**Fibulin-5 (Fbln5) in Mus musculus**

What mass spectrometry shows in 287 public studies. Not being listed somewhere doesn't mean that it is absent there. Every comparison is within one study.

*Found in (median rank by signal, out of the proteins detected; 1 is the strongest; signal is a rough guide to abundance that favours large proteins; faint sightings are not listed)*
aortic root; no. 6 of 2400 (1 study)
thoracic aorta; no. 30 of 4400 (2 studies, 10 to 49)
aortic arch; no. 19 of 1700 (3 studies, 18 to 70)
middle cerebral artery; no. 18 of 1100 (1 study)
aorta; no. 29 of 2800 (6 studies, 11 to 48)
cardiac outflow tract; no. 44 of 6200 (1 study)
small mesenteric artery; no. 20 of 1100 (1 study)
superior mesenteric artery; no. 46 of 2400 (1 study)
carotid artery; no. 23 of 300 (1 study)
circle of Willis; no. 130 of 4000 (1 study)
cornea; no. 75 of 1000 (2 studies, 41 to 110)
orthotopic ovarian tumor; no. 85 of 930 (1 study)
seminal vesicle; no. 76 of 560 (1 study)
cornea (Mus musculus with Homo sapiens); no. 110 of 830 (1 study)
paw skin; no. 340 of 6900 (2 studies, 320 to 360)
lung; no. 400 of 5000 (21 studies, middle half 310 to 530)
visceral adipose tissue; no. 500 of 6300 (2 studies, 430 to 570)
sciatic nerve; no. 500 of 5500 (6 studies, 340 to 940)
gonadal adipose tissue; no. 550 of 6400 (1 study)
stomach; no. 650 of 7700 (3 studies, 600 to 1500)
jejunum; no. 610 of 5400 (3 studies, 470 to 1100)
dorsal root ganglion; no. 780 of 7900 (3 studies, 470 to 2000)
cerebral microvessels; no. 430 of 2300 (1 study)
large intestine; no. 780 of 7300 (1 study)
cerebrospinal fluid; no. 300 of 1100 (7 studies, 180 to 470)
right atrium; no. 690 of 5500 (2 studies, 480 to 900)
ear dermis; no. 410 of 2000 (1 study)
lung fibroblasts; no. 810 of 7100 (1 study)
epididymal white adipose tissue; no. 730 of 5300 (4 studies, 440 to 840)
left atrium; no. 740 of 5300 (2 studies, 710 to 780)
skin; no. 530 of 2600 (4 studies, 460 to 620)
lung tumor; no. 750 of 5000 (2 studies, 500 to 1000)
forepaw; no. 630 of 3500 (1 study)
subcutaneous adipose tissue; no. 860 of 6200 (2 studies, 830 to 880)
blood plasma; no. 330 of 840 (10 studies, middle half 280 to 420)
bronchoalveolar lavage fluid; no. 490 of 1900 (2 studies, 420 to 560)
urine; no. 280 of 610 (3 studies, 100 to 570)
adipose tissue; no. 930 of 6500 (1 study)
back skin dermis; no. 500 of 1900 (1 study)
amniotic fluid; no. 280 of 530 (1 study)
blood serum; no. 400 of 950 (2 studies, 300 to 500)
tibialis anterior muscle; no. 720 of 3000 (1 study)
ascites; no. 530 of 1500 (2 studies, 440 to 630)
peripheral nerve; no. 760 of 2900 (1 study)
cochlea; no. 520 of 1300 (1 study)
cardiomyocytes; no. 1100 of 5500 (1 study)
cecum; no. 970 of 4200 (1 study)
soleus muscle; no. 1100 of 4500 (6 studies, 960 to 1700)
right ventricle; no. 1200 of 4800 (4 studies, 680 to 1800)
subcutaneous white adipose tissue; no. 1300 of 6100 (3 studies, 860 to 2300)
colon; no. 1100 of 3400 (11 studies, middle half 820 to 1300)
flexor digitorum brevis muscle; no. 770 of 1700 (1 study)
spleen; no. 1600 of 7500 (9 studies, middle half 1300 to 2100)
distal colon; no. 1600 of 6000 (1 study)
heart; no. 1300 of 3800 (30 studies, middle half 890 to 1600)
left ventricle; no. 1400 of 4700 (6 studies, 690 to 2000)
heart left ventricle; no. 1200 of 3500 (4 studies, 930 to 2500)
ovary; no. 1800 of 6900 (2 studies, 940 to 2600)
small intestine; no. 1700 of 6000 (2 studies, 950 to 2400)
skeletal muscle; no. 1400 of 3800 (8 studies, middle half 1100 to 1600)
glomerulus; no. 1500 of 4200 (5 studies, 610 to 1800)
colon (Mus musculus with Citrobacter rodentium); no. 1600 of 4700 (1 study)
diaphragm; no. 1800 of 6100 (1 study)
ileum; no. 1900 of 6100 (1 study)
prostate; no. 1300 of 3100 (2 studies, 970 to 1700)
tendon; no. 1300 of 3000 (2 studies, 660 to 2000)
muscle; no. 1500 of 3500 (1 study)
neuroblastoma tumor; no. 2300 of 8200 (2 studies, 1800 to 2700)
intestine; no. 2000 of 6000 (4 studies, 1800 to 3100)
proximal colon; no. 2000 of 5900 (1 study)
extensor digitorum longus muscle; no. 1500 of 3400 (2 studies, 1000 to 2100)
gastrocnemius muscle; no. 1600 of 3400 (5 studies, 1000 to 2400)
kidney; no. 2100 of 5900 (11 studies, middle half 1900 to 3200)
brown adipose tissue; no. 2100 of 5600 (6 studies, 1600 to 2700)
glomeruli; no. 3000 of 9700 (1 study)
gastric epithelial cells; no. 2100 of 4400 (1 study)
thymus; no. 2900 of 7900 (2 studies, 2000 to 3800)
heart infarct border zone; no. 1700 of 2900 (1 study)
back skin; no. 2000 of 3600 (1 study)
testis; no. 2500 of 5900 (7 studies, 1400 to 3200)
bEnd.3 cells; no. 2400 of 5300 (2 studies, 1200 to 3700)
kidney glomerulus; no. 3200 of 8800 (1 study)
prefrontal cortex; no. 2600 of 5100 (1 study)
embryonic fibroblasts; no. 3000 of 6500 (11 studies, middle half 1600 to 3900)
intestinal epithelial cells; no. 3200 of 7300 (1 study)
colon epithelial cells; no. 3200 of 7300 (2 studies, 3200 to 3300)
pancreas; no. 3300 of 7400 (2 studies, 2700 to 4000)
retina; no. 3500 of 7700 (1 study)
colon epithelium (Mus musculus with Citrobacter rodentium); no. 3200 of 6300 (1 study)
sublingual gland; no. 2600 of 3900 (1 study)
liver; no. 3300 of 6000 (27 studies, middle half 2600 to 4100)
cerebral cortex; no. 3800 of 7200 (3 studies, 3700 to 4800)
brain; no. 3900 of 7600 (8 studies, middle half 3700 to 4300)
hippocampus; no. 3700 of 6700 (5 studies, 2800 to 5400)
fibroblasts; no. 4200 of 7900 (1 study)
spinal cord; no. 4000 of 6900 (1 study)
tenocytes; no. 3900 of 6200 (1 study)
gonadal white adipocytes; no. 4700 of 7600 (1 study)

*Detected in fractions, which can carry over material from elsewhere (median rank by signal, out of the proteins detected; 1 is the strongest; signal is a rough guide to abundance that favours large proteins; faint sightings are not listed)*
brain endothelial cells, culture medium; no. 48 of 2000 (1 study)
cancer-associated fibroblasts, culture medium; no. 150 of 3400 (1 study)
pancreas, extracellular matrix-enriched fraction; no. 97 of 1200 (1 study)
embryonic fibroblasts, culture medium; no. 150 of 2200 (2 studies, 66 to 230)
dermal fibroblasts, culture medium; no. 80 of 510 (3 studies, 53 to 150)
tail tendon, soluble fraction; no. 240 of 2600 (1 study)
lung, extracellular vesicles; no. 260 of 2600 (1 study)
Tm1 cells, culture medium; no. 160 of 940 (1 study)
astrocytes, culture medium; no. 300 of 3400 (1 study)
liver, extracellular matrix; no. 300 of 2800 (1 study)
dermal microvascular endothelial cells, extracellular vesicles; no. 370 of 3300 (1 study)
9091 pancreatic cancer cells, culture medium; no. 410 of 2700 (1 study)
heart left ventricle, soluble fraction; no. 720 of 3800 (1 study)
lung, insoluble fraction; no. 540 of 2000 (1 study)
gonadal white adipocytes, culture medium; no. 1000 of 6900 (1 study)
brain and spinal cord, myelin; no. 1000 of 4400 (1 study)
lung, nuclear extract; no. 1500 of 7400 (1 study)

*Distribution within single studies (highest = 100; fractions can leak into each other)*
left atrium 100, right atrium 82, right ventricle 26, left ventricle 19
kidney 100, brain 43, liver 42
lung 100, gonadal adipose tissue 74, stomach 60, heart 47, down to liver 3
paw skin 100, sciatic nerve 89, dorsal root ganglion 69, dorsal spinal cord 2

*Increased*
conditioned medium of lethally irradiated mouse 3T3-J2 fibroblast feeder cells | low-quality vs standard-quality feeder layer, medium at 6 h | 5.6× (n=3)
conditioned medium of lethally irradiated mouse 3T3-J2 fibroblast feeder cells | low-quality vs standard-quality feeder layer, medium at 16 h | 12× (n=3)
secreted proteins in concentrated culture supernatant of mouse 9091 pancreatic cancer cells | trametinib plus nintedanib (3 days) vs untreated | 3.3× (n=3)
secreted proteins in concentrated culture supernatant of mouse 9091 pancreatic cancer cells | trametinib plus nintedanib (7 days) vs untreated | 4.2× (n=3)
whole aorta of Srf-floxed mice treated with tamoxifen | smooth muscle Srf knockout vs Cre-negative control | 1.7× (n=6)
interscapular brown adipose tissue of mice | high-fat diet vs normal chow diet | 1.9× (n=4)
C2C12 mouse myotubes | T-cadherin siRNA vs control siRNA | 2× (n=4)
conditioned serum-free medium of differentiated C2C12 myotubes | insulin (10 nM, 6 h) vs untreated | 3.9× (n=5)
EpCAM+ colonic epithelial cells sorted from distal colon of C57BL/6 mice | C. rodentium-attached vs non-attached cells, wild-type infection at 6 dpi | 4.6× (n=3)
EpCAM+ colonic epithelial cells sorted from distal colon of C57BL/6 mice | C. rodentium-attached vs non-attached cells, CRM12 infection at 6 dpi | 4.1× (n=3)
mouse embryonic fibroblasts and early iPSC colonies during reprogramming with Yamanaka factors | CYLD-deficient vs wild-type, day 3 of reprogramming | quantified only in KO day 3 (n=3)
hearts of 26-day-old Bud23 fl/fl mice | Bud23 knockout (Mck-Cre) vs Cre-negative littermate control | 1.8× (n=3)
heart tissue of mice | heterozygous Chchd10 mutant knock-in vs wild type | 2.2× (n=4)
hearts of mice | AAV wild-type Rbm20 vs PBS, in wild-type mice | 1.9× (n=4)
NP-40 soluble fraction of left ventricles of 14-17 week old mice | Rbm20 P635L knock-in vs wild type | 1.4× (n=6)
kidney of mice with hepatocyte-specific Uox deletion and control mice | liver-specific Uox knockout vs control | 1.7× (n=6)
liver of male C57BL/6 mice | CCl4 vs olive oil control | 1.6× (n=3)
livers of adult female mice after 24 h fasting | hepatocyte Tsc1 knockout with RagA GTP vs wild type | 1.4× (n=4)
liver of mice | liver-specific Lonp1 knockout vs wild type | 1.9× (n=3)
cytoplasmic fraction of livers from 3-month-old C57BL/6 mice | hepatocyte-specific Atg7 knockout vs control | 3.2×
quiescent primary lung fibroblasts from mice, grown to confluence in culture | 32 °C vs 37 °C, both in 350 mOsm/l medium | 1.8× (n=2)
mouse MIN6 pancreatic beta-cells | Tmed6 knockdown vs control | 1.8× (n=4)
laser-microdissected type I fibers of soleus and tibialis anterior muscle from mice | homozygous R349P desmin knock-in vs wild type, type I fibers | 2.4× (n=3)
laser-microdissected type IIa fibers of soleus and tibialis anterior muscle from mice | homozygous R349P desmin knock-in vs wild type, type IIa fibers | 2.6× (n=3)
tears of adult female mice | corneal abrasion (18 h) vs basal, in Pax6+/+ mice | quantified only in Female WT abraded (n=5)
tears of adult female mice | corneal abrasion (18 h) vs basal, in Pax6+/- mutant mice | quantified only in Female mutant abraded (n=5)
testis of 11-month-old male mice | human aromatase overexpression (AROM+) vs wild type | quantified only in AROM+ (n=3)
24 h urine collections from adult LRP2(fl/fl);apoE-Cre mice | proximal tubule megalin deletion vs Cre-negative control, before cardiac arrest and CPR | 9× (n=2)

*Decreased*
amniotic fluid of mouse fetuses | day 17 vs day 15 | 2.4× (n=3)
aorta segments of adult male Apoe-/- mice | angiotensin II infusion vs saline | 1.8× (n=48)
aorta segments of adult male Ldlr-/- mice | angiotensin II infusion vs saline | 1.9× (n=48)
blood plasma of haptoglobin-knockout mice | 5 days after Trypanosoma brucei brucei infection vs before infection, in haptoglobin-knockout mice | 3.2× (n=4)
blood plasma of C57BL/6 (Black) mice | 12 days after Trypanosoma brucei brucei infection vs before infection, in control Black mice | 2× (n=3)
blood plasma of haptoglobin-knockout mice | 12 days after Trypanosoma brucei brucei infection vs before infection, in haptoglobin-knockout mice | 1.8× (n=3)
small extracellular vesicles from mouse brain endothelial cells | 1 µM angiotensin II vs control | 3.5× (n=3)
decellularized extracellular matrix of colon from mice | DSS colitis day 10 vs healthy | 2.1× (n=5)
decellularized extracellular matrix of colon from mice | DSS colitis day 38 vs healthy | 2.2× (n=5)
mouse embryonic fibroblasts and early iPSC colonies during reprogramming with Yamanaka factors | day 3 vs day 0 of reprogramming, CYLD-deficient | 3.2× (n=3)
mouse embryonic fibroblasts with wild-type eIF2α (S/S) | 200 nM halofuginone (5 h) vs untreated, in eIF2α S/S cells | 2.4× (n=2)
medium conditioned for 24 h by gonadal white adipose tissue adipocytes from high-fat-diet-fed mice | medium from Atg7 knockout adipocytes vs medium from wild type adipocytes, both on high-fat diet | 2.8× (n=4)
hippocampus of 10-week-old male mice | CMTR1 conditional knockout (Emx1-Cre) vs wild type | 1.4× (n=4)
intestinal epithelial cells isolated from the colon of mice | wild-type Citrobacter rodentium infection vs uninfected | 1.6× (n=2)
kidney of C57BL/6J mice | 4 weeks vs 1 week of age | 2.1× (n=10)
liver of C57BL/6J mice | 4 weeks vs 1 week of age | 2× (n=10)
liver of female Lal-/- (lysosomal acid lipase-deficient) mice | lanifibranor (30 mg/kg, 21 days) vs vehicle | 1.6× (n=4)
allograft tumors of mouse melanoma cells grown in C57BL/6 mice | Ndufs4 knockout vs non-targeting control | 1.6× (n=4)
cultured NG2-positive pericytes from mouse skin | siRNA knockdown vs negative control siRNA | 3.3× (n=3)
right ventricle of male C57BL/6J mice | old (20 months) vs young (3 months) | 2.1× (n=5)
tears of adult male mice | Pax6+/- mutant vs Pax6+/+ control, basal tears | 3.1× (n=5)

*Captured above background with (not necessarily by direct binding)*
cerebellum homogenates of 5-week-old mice | photosensitizer compound 2 vs control compound | 8.5× (n=3)
biotin-labeled proteins enriched from mouse cerebellum after in vivo photo-proximity labeling with GRID2 nanobody Nb381-DBF and labeling reagent 3 (Hyd-PEG4-dBt) | light irradiation (100 mA) vs no light | 2.2× (n=2)
lung tissue of mice | ECM enrichment vs non-enriched lysate | 2.8× (n=6, technical repeats)
anti-FLAG pull-downs from testis nuclear extracts of adult mice | Flag-EZH1 pull-down vs untagged control | quantified only in EZH1-Flag (n=3)

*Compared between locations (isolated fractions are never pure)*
Mus musculus | brain capillary fraction vs whole brain lysate | 24× higher (n=4)
Mus musculus | distal vs proximal colon epithelium | 2.1× higher (n=4)
Mus musculus | dorsal spinal cord vs dorsal root ganglia | 33× lower (n=6)
Mus musculus | villi vs crypts, both pair-fed | 6× lower (n=7)
Mus musculus | kidney vs brain | 2.3× higher (n=2)
heart tissue of mice | left atrium vs left ventricle | 5× higher (n=3)
Mus musculus nuclear extract | lung vs liver, ZT7 | 54× higher (n=3)
heart tissue of mice | right atrium vs right ventricle | 3.1× higher (n=3)
Mus musculus | epithelial cell-enriched fraction vs whole jejunum tissue | 3.5× lower (n=9)